PIP2-7 Probable aquaporin PIP2-7, Oryza sativa

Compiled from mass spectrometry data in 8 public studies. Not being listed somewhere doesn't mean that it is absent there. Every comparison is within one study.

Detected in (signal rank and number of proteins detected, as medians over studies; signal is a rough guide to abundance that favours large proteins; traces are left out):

- leaf (Oryza sativa with Magnaporthe oryzae) [#22 of 2300 (1 study)]
- leaf [#640 of 4500 (6 studies, 44 to 2300)]

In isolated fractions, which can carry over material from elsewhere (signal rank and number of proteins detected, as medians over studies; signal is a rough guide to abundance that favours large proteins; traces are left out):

- leaf, plasma membrane [#20 of 2000 (1 study)]
- shoot, extracellular vesicles [#640 of 3900 (1 study)]
- shoot, extracellular vesicles (Oryza sativa with Rhizoctonia solani) [#820 of 3300 (1 study)]